# PS 16:1_18:2

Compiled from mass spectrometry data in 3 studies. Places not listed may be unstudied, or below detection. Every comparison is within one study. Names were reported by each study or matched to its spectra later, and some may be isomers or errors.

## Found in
spleen (Myotis lucifugus): 1 study
spleen (Myotis lucifugus with Pseudogymnoascus destructans): 1 study
white adipose tissue (Myotis lucifugus): 1 study

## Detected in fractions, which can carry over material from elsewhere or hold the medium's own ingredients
frontal cortex, extracellular vesicles (Homo sapiens): 1 study